KPNB1 Importin subunit beta-1, Sus scrofa

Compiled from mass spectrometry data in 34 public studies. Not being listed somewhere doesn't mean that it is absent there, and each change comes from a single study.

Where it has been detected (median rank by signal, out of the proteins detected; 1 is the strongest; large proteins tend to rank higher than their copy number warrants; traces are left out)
* IPEC-J2 cells [#76 of 2000 (1 study)]
* IPEC-J2 cells (Sus scrofa with Salmonella enterica) [#90 of 2100 (1 study)]
* pancreatic ductal organoids [#240 of 8300 (1 study)]
* granulosa cells [#200 of 3700 (2 studies, 170 to 220)]
* peripheral blood mononuclear cells [#180 of 2800 (1 study)]
* lung [#210 of 2800 (2 studies, 100 to 330)]
* jejunum (Sus scrofa domesticus with Porcine epidemic diarrhea virus) [#150 of 1300 (1 study)]
* anterior pituitary cells [#330 of 6400 (1 study)]
* endometrium [#330 of 5100 (1 study)]
* small intestine submucosa [#170 of 1300 (1 study)]
* airway leukocytes [#250 of 2400 (1 study)]
* caudate nucleus [#370 of 5100 (1 study)]
* pancreas [#430 of 6500 (2 studies, 250 to 600)]
* left atrium [#390 of 5200 (1 study)]
* cerebral cortex [#370 of 4600 (1 study)]
* pituitary gland [#460 of 6400 (1 study)]
* cecum [#350 of 3500 (1 study)]
* ileum [#340 of 3300 (1 study)]
* right atrium [#430 of 5200 (1 study)]
* lung lower lobe [#340 of 3200 (1 study)]
* right ventricle [#450 of 5000 (1 study)]
* left ventricle [#460 of 5000 (1 study)]
* lung upper lobe [#360 of 2900 (1 study)]
* vocal fold [#260 of 1600 (1 study)]
* jejunum [#250 of 1300 (1 study)]
* distal colon [#400 of 3200 (1 study)]
* kidney [#430 of 3300 (1 study)]
* duodenum [#450 of 3500 (1 study)]
* proximal colon [#460 of 3500 (1 study)]
* jejunum [#460 of 3500 (1 study)]
* stomach pylorus [#490 of 3000 (1 study)]
* lung [#590 of 4200 (2 studies, 330 to 860)]
* longissimus dorsi muscle [#680 of 5100 (1 study)]
* breast [#440 of 2200 (1 study)]
* heart left ventricle [#470 of 2400 (2 studies, 440 to 500)]
* liver [#680 of 3700 (2 studies, 400 to 970)]
* stomach fundus [#570 of 2400 (1 study)]
* heart [#570 of 2400 (1 study)]
* artery [#590 of 2100 (1 study)]
* heart [#540 of 1400 (1 study)]
* skeletal muscle [#650 of 1900 (2 studies, 460 to 850)]
* fermented sausage (Sus scrofa with Lactococcus lactis) [#700 of 1900 (1 study)]
* blood plasma [#620 of 1000 (1 study)]
* glomerulus [#720 of 1400 (1 study)]

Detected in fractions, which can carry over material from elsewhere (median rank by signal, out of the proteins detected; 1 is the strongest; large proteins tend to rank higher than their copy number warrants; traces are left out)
* liver, cytosol [#350 of 1300 (1 study)]

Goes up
* PEDV infection vs uninfected control [jejunum of 7-day-old piglets]: 1.7× (n=7)